# Putative protein-lysine deacylase ABHD14B (ABHD14B), Homo sapiens [Q96IU4] (entries 1 to 247 of 989)

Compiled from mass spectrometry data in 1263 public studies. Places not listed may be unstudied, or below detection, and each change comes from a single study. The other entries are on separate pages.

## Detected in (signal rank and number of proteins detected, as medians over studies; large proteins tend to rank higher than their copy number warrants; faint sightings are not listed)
* SW1463 cells; no. 250 of 8600 (1 study)
* hepatocytes; no. 200 of 3500 (7 studies, 100 to 630)
* skull bone marrow; no. 260 of 4300 (1 study)
* NCI-H2030 cells; no. 300 of 5600 (2 studies, 260 to 340)
* bile; no. 190 of 2000 (2 studies, 160 to 220)
* liver; no. 300 of 4700 (20 studies, middle half 230 to 430)
* chronic lymphocytic leukemia cells; no. 290 of 3800 (3 studies, 240 to 670)
* articular chondrocytes; no. 410 of 7200 (1 study)
* primary hepatocytes; no. 340 of 4900 (3 studies, 160 to 370)
* jejunal enterocytes; no. 390 of 6200 (1 study)
* prostate cancer organoids; no. 430 of 7100 (1 study)
* colon goblet cells; no. 420 of 6800 (1 study)
* jejunal mucosa; no. 410 of 6400 (1 study)
* mobilized peripheral blood CD34+ cells; no. 470 of 8300 (1 study)
* prostate tumor orthograft (Homo sapiens with Mus musculus); no. 280 of 3000 (1 study)
* air-liquid interface bronchial epithelial cultures (Homo sapiens with Rhinovirus C); no. 230 of 1900 (1 study)
* rectal cancer; no. 340 of 4000 (1 study)
* HCC1937 cells; no. 340 of 4100 (1 study)
* adrenal gland; no. 420 of 6300 (3 studies, 320 to 1000)
* memory T cells; no. 410 of 5500 (1 study)
* SK-MEL-2 cells; no. 450 of 6600 (1 study)
* naive T cells; no. 410 of 5400 (1 study)
* CD3+ T cells; no. 320 of 3100 (1 study)
* peripheral blood leukocytes; no. 370 of 4100 (1 study)
* leukemic stem/progenitor cells; no. 510 of 7800 (1 study)
* intervertebral disc; no. 220 of 1400 (1 study)
* liver metastasis; no. 510 of 7000 (1 study)
* hepatocyte spheroids; no. 350 of 3200 (3 studies, 320 to 410)
* lymph node; no. 280 of 2000 (1 study)
* gastric tumor tissue immune cells; no. 260 of 1600 (1 study)
* articular cartilage; no. 400 of 3800 (2 studies, 390 to 400)
* kidney cortex; no. 360 of 3100 (3 studies, 160 to 800)
* cultured adipocytes; no. 500 of 6000 (1 study)
* meningioma; no. 300 of 2100 (1 study)
* vertebra bone marrow; no. 490 of 5400 (1 study)
* conventional CD4+ T cells; no. 360 of 3000 (1 study)
* skin tumor; no. 540 of 6500 (1 study)
* thyroid; no. 300 of 1900 (3 studies, 250 to 1200)
* kidney; no. 340 of 2500 (9 studies, middle half 260 to 560)
* lymphoma cell lines; no. 670 of 9100 (1 study)
* regulatory T cells; no. 390 of 3100 (1 study)
* blood; no. 330 of 2200 (2 studies, 190 to 470)
* peripheral blood mononuclear cells; no. 560 of 5900 (5 studies, 440 to 1800)
* transplanted colon organoids; no. 500 of 4700 (1 study)
* red blood cells; no. 180 of 620 (6 studies, 130 to 410)
* visceral adipose tissue; no. 360 of 2300 (3 studies, 230 to 370)
* nasal epithelium ALI culture; no. 500 of 4300 (1 study)
* carotid artery; no. 360 of 2200 (1 study)
* HepaRG cells; no. 360 of 2200 (3 studies, 320 to 520)
* glomeruli; no. 480 of 3800 (2 studies, 320 to 640)
* head and neck squamous cell carcinoma tumor; no. 740 of 9200 (1 study)
* subcutaneous adipose tissue; no. 430 of 3100 (4 studies, 240 to 460)
* olfactory mucosa; no. 460 of 3300 (1 study)
* thyroid gland; no. 500 of 4000 (3 studies, 410 to 700)
* intervertebral disc (Homo sapiens with Mycobacterium tuberculosis); no. 300 of 1400 (1 study)
* pancreas; no. 480 of 3600 (6 studies, 380 to 570)
* SKM-1 cells; no. 620 of 6000 (1 study)
* reticulocytes; no. 270 of 1200 (1 study)
* ocular surface; no. 320 of 1600 (1 study)
* infrarenal aorta; no. 400 of 2300 (1 study)
* lens; no. 250 of 880 (2 studies, 220 to 270)
* melanoma; no. 720 of 7300 (3 studies, 640 to 1600)
* colon mucosa; no. 520 of 3700 (4 studies, 440 to 680)
* pancreatic islets; no. 580 of 4700 (3 studies, 380 to 820)
* CD34+ hematopoietic stem/progenitor cells; no. 710 of 7000 (1 study)
* nasal epithelium ALI culture (Homo sapiens with Severe acute respiratory syndrome coronavirus 2); no. 560 of 4300 (1 study)
* kidney perfusate; no. 150 of 310 (1 study)
* RPMI-8226 cells; no. 600 of 4900 (3 studies, 410 to 1500)
* LPS141 cells; no. 710 of 6600 (1 study)
* B cells; no. 470 of 2900 (3 studies, 220 to 2100)
* sweat; no. 270 of 920 (2 studies, 260 to 270)
* gastric tumor tissue; no. 340 of 1500 (1 study)
* pancreatic ductal adenocarcinoma xenograft (Homo sapiens with Mus musculus); no. 470 of 2800 (1 study)
* exocrine pancreas parenchyma; no. 440 of 2500 (1 study)
* ES-2 cells; no. 620 of 4800 (1 study)
* liver perfusate; no. 120 of 170 (1 study)
* 143B cells; no. 600 of 4500 (1 study)
* urinary bladder; no. 610 of 4600 (1 study)
* skin organoid epidermis; no. 770 of 7100 (1 study)
* IMR-90 cells; no. 790 of 7500 (1 study)
* brown adipocytes; no. 510 of 3100 (1 study)
* exocrine pancreas; no. 710 of 5800 (2 studies, 450 to 970)
* AML blasts; no. 710 of 5800 (2 studies, 320 to 1100)
* seminal plasma; no. 260 of 780 (1 study)
* colorectal cancer organoids; no. 740 of 6200 (3 studies, 500 to 1700)
* LS180 cells; no. 990 of 11000 (1 study)
* HEL cells; no. 700 of 5500 (1 study)
* bone marrow leukemic blasts; no. 440 of 2200 (1 study)
* colon; no. 630 of 4300 (8 studies, middle half 560 to 1000)
* semen; no. 410 of 1800 (1 study)
* upper respiratory tract swabs (Homo sapiens with Severe acute respiratory syndrome coronavirus 2); no. 340 of 1200 (1 study)
* HT-1080 cells; no. 700 of 5000 (5 studies, 600 to 2000)
* dental pulp; no. 290 of 870 (1 study)
* mature scar; no. 370 of 1400 (1 study)
* urine; no. 410 of 1700 (8 studies, middle half 340 to 640)
* tear fluid; no. 480 of 2400 (7 studies, 240 to 510)
* pelvis bone marrow; no. 740 of 5500 (1 study)
* adrenal medulla; no. 500 of 2400 (1 study)
* adipocytes; no. 620 of 3700 (2 studies, 240 to 1000)
* breast; no. 520 of 2600 (5 studies, 350 to 1600)
* prostate; no. 520 of 2500 (4 studies, 260 to 930)
* BT40 cells; no. 700 of 4600 (1 study)
* bronchoalveolar lavage fluid; no. 450 of 1800 (5 studies, 230 to 1100)
* ovarian tumor; no. 900 of 7300 (3 studies, 850 to 1200)
* lung airway cells; no. 400 of 1500 (1 study)
* kidney tubulointerstitium; no. 870 of 6800 (1 study)
* gastric tumor stroma; no. 420 of 1500 (1 study)
* honeycomb cyst airway; no. 630 of 3500 (1 study)
* lung adenocarcinoma cells; no. 800 of 5600 (3 studies, 610 to 1900)
* colorectal tumor; no. 680 of 4000 (5 studies, 620 to 740)
* tear fluid and conjunctival cells; no. 360 of 1100 (1 study)
* T47D cells; no. 710 of 4300 (8 studies, middle half 530 to 820)
* platelets; no. 600 of 3100 (7 studies, 510 to 740)
* ML-2 cells; no. 830 of 5800 (1 study)
* AsPC-1 cells; no. 690 of 4000 (3 studies, 520 to 1300)
* SIG-M5 cells; no. 840 of 5800 (1 study)
* nasal secretions; no. 410 of 1400 (1 study)
* skull; no. 720 of 4200 (2 studies, 510 to 930)
* lung alveoli; no. 460 of 1700 (1 study)
* CD8+ T cell clones; no. 600 of 2800 (1 study)
* bone marrow; no. 700 of 3800 (2 studies, 370 to 1000)
* femoral artery; no. 680 of 3600 (1 study)
* PL-21 cells; no. 860 of 5700 (1 study)
* Merkel cell carcinoma xenograft tumor (Homo sapiens with Mus musculus); no. 1200 of 11000 (1 study)
* OVSAHO cells; no. 810 of 5000 (1 study)
* naive B cells; no. 660 of 3300 (2 studies, 400 to 910)
* kidney tubules; no. 810 of 5000 (1 study)
* MV4-11 cells; no. 920 of 6300 (6 studies, 400 to 1800)
* pancreatic tumor; no. 830 of 5100 (4 studies, 540 to 1300)
* LS1034 cells; no. 1000 of 7900 (1 study)
* aortic valve; no. 730 of 3800 (1 study)
* jejunal enteroids; no. 970 of 6700 (1 study)
* OPM-2 cells; no. 1100 of 8100 (1 study)
* A375R cells; no. 900 of 5600 (1 study)
* MEG-01 cells; no. 1000 of 7300 (2 studies, 920 to 1100)
* induced regulatory T cells; no. 710 of 3500 (1 study)
* ovary; no. 730 of 3600 (2 studies, 520 to 940)
* small airway; no. 620 of 2600 (1 study)
* small intestine epithelium; no. 360 of 890 (1 study)
* pelvis; no. 900 of 5400 (1 study)
* thrombus; no. 510 of 1800 (2 studies, 420 to 600)
* NCI-H660 cells; no. 1200 of 9500 (1 study)
* vertebra; no. 940 of 5700 (1 study)
* skin mast cells; no. 670 of 2900 (1 study)
* 2-cell embryo; no. 970 of 6100 (1 study)
* epiretinal membrane; no. 420 of 1200 (1 study)
* glomerulus; no. 540 of 1800 (4 studies, 210 to 670)
* MDA-MB-415 cells; no. 790 of 4000 (1 study)
* lung; no. 720 of 3400 (9 studies, middle half 550 to 1200)
* duodenum; no. 480 of 1500 (1 study)
* skeletal muscle fibers; no. 600 of 2300 (4 studies, 230 to 1400)
* VCaP cells; no. 1000 of 6300 (2 studies, 990 to 1000)
* germinal vesicle oocytes; no. 980 of 6000 (1 study)
* A375 cells; no. 950 of 5500 (15 studies, middle half 770 to 1200)
* HUVEC-CS cells; no. 1000 of 5900 (1 study)
* KG-1 cells; no. 1000 of 6000 (1 study)
* DU145 cells; no. 1000 of 6200 (2 studies, 770 to 1300)
* stratum corneum; no. 770 of 3500 (1 study)
* HPNE cells; no. 920 of 4900 (1 study)
* intestinal organoid monolayers (Homo sapiens with microbial community); no. 1000 of 6300 (1 study)
* patient-derived glioblastoma cells; no. 830 of 4100 (1 study)
* pancreatic neuroendocrine neoplasm; no. 1100 of 7000 (1 study)
* CD4+CCR6+ T cells; no. 930 of 5000 (1 study)
* breast tumor; no. 800 of 3700 (8 studies, middle half 720 to 1100)
* RS4;11 cells; no. 1000 of 5800 (1 study)
* intestinal epithelial cell monolayers; no. 980 of 5500 (1 study)
* colon organoids; no. 770 of 3300 (3 studies, 740 to 830)
* podocytes; no. 660 of 2400 (1 study)
* THP-1 cells (Homo sapiens with Mycobacterium marinum); no. 740 of 3100 (1 study)
* ileal surface epithelium; no. 440 of 1100 (1 study)
* MOLM-13 cells; no. 950 of 4800 (4 studies, 280 to 1200)
* mammary gland; no. 420 of 950 (1 study)
* AML cells; no. 1100 of 6000 (3 studies, 420 to 1600)
* PC-3 cells; no. 1100 of 6400 (9 studies, middle half 980 to 1100)
* ME-1 cells; no. 1000 of 5800 (1 study)
* breast lobules; no. 410 of 900 (1 study)
* synovial fibroblasts; no. 1100 of 6000 (1 study)
* vertebral bone marrow; no. 380 of 760 (1 study)
* tubulointerstitium; no. 490 of 1300 (1 study)
* pancreatic cancer cells; no. 1100 of 6300 (3 studies, 950 to 2300)
* type 2 skeletal muscle fibers; no. 610 of 1900 (1 study)
* pancreatic stroma; no. 630 of 2000 (1 study)
* breast milk; no. 300 of 460 (1 study)
* cerebral arteries; no. 290 of 430 (1 study)
* dermis; no. 710 of 2500 (2 studies, 510 to 910)
* intestine; no. 700 of 2400 (2 studies, 610 to 790)
* patient-derived tumoroids; no. 1200 of 6600 (1 study)
* RCC4 cells; no. 1100 of 6300 (1 study)
* pericytes; no. 1200 of 6500 (1 study)
* type 1 skeletal muscle fibers; no. 620 of 1900 (1 study)
* cartilage chondrocytes; no. 800 of 3100 (1 study)
* U2OS cells; no. 1000 of 5200 (18 studies, middle half 650 to 1300)
* ovarian carcinoma; no. 960 of 4400 (1 study)
* epidermal keratinocytes; no. 730 of 2600 (2 studies, 560 to 910)
* oocytes; no. 630 of 1900 (1 study)
* paraganglioma; no. 850 of 3500 (1 study)
* HPAF-II cells; no. 760 of 2700 (3 studies, 250 to 940)
* CD34+ bone marrow cells; no. 930 of 4100 (1 study)
* enteroids; no. 1200 of 6300 (1 study)
* MOLT-16 cells; no. 850 of 3400 (1 study)
* OVCAR-8 cells; no. 1100 of 6000 (3 studies, 820 to 3500)
* mural thrombus; no. 620 of 1700 (1 study)
* sperm; no. 1000 of 4500 (6 studies, 720 to 1700)
* pericytes (Homo sapiens with Human immunodeficiency virus 1 with Severe acute respiratory syndrome coronavirus 2); no. 1200 of 6500 (1 study)
* ileum; no. 880 of 3500 (1 study)
* spleen; no. 850 of 3200 (1 study)
* CD8+ T cells; no. 720 of 2400 (4 studies, 440 to 940)
* metastatic tumor; no. 690 of 2100 (1 study)
* cartilage; no. 380 of 620 (1 study)
* monocytes (Homo sapiens with Zika virus); no. 810 of 2800 (1 study)
* AMO-1 cells; no. 1100 of 5300 (1 study)
* Kasumi-1 cells; no. 1000 of 4500 (3 studies, 990 to 1700)
* skin; no. 860 of 3200 (10 studies, middle half 600 to 1200)
* peripheral blood leukemia cells; no. 1200 of 5600 (3 studies, 1100 to 1400)
* mitral valve; no. 840 of 3000 (1 study)
* LOUCY cells; no. 930 of 3600 (1 study)
* bone marrow mesenchymal progenitor cells; no. 910 of 3500 (1 study)
* adipose tissue mast cells; no. 840 of 3000 (1 study)
* SW48 cells; no. 900 of 3400 (1 study)
* LS174T cells; no. 1100 of 4700 (2 studies, 1000 to 1100)
* medulloblastoma tumor; no. 1400 of 8300 (1 study)
* alveolar type 2 epithelial cells; no. 800 of 2600 (1 study)
* HepAD38 cells; no. 1000 of 4400 (1 study)
* U-87 MG cells; no. 1400 of 7400 (3 studies, 900 to 2300)
* lung tumor; no. 1100 of 4700 (5 studies, 490 to 2900)
* H441 cells; no. 1400 of 7700 (2 studies)
* dermal interstitial fluid; no. 570 of 1300 (1 study)
* UPMM3 cells; no. 900 of 3200 (1 study)
* cultured cancer cells; no. 1500 of 8300 (1 study)
* trigeminal ganglion; no. 770 of 2300 (1 study)
* NB1 cells; no. 1500 of 8300 (2 studies, 1100 to 1900)
* pericytes (Homo sapiens with Severe acute respiratory syndrome coronavirus 2); no. 1300 of 6500 (1 study)
* MUTZ-3 cells; no. 1000 of 4200 (1 study)
* OCI-AML3 cells; no. 1100 of 4300 (3 studies, 940 to 1600)
* dermal fibroblasts; no. 1200 of 5300 (10 studies, middle half 870 to 1800)
* fibroblastic foci; no. 730 of 2000 (2 studies, 560 to 890)
* A1847 cells; no. 1100 of 4400 (1 study)
* PEER cells; no. 950 of 3400 (1 study)
* K562 cells; no. 1300 of 5900 (23 studies, middle half 960 to 1900)
* skin fibroblasts; no. 1100 of 4100 (8 studies, middle half 770 to 1300)
* T24 cells; no. 1300 of 6100 (2 studies, 1000 to 1600)
* LNCaP cells; no. 1300 of 6100 (6 studies, 1100 to 1500)
* TT cells; no. 1500 of 8100 (1 study)
* Jurkat cells; no. 1300 of 6300 (16 studies, middle half 1000 to 1600)
* WM239A cells; no. 1400 of 7200 (1 study)
* anterior lens capsule; no. 1200 of 5500 (1 study)
* HFF-1 cells; no. 1100 of 4700 (4 studies, 800 to 2700)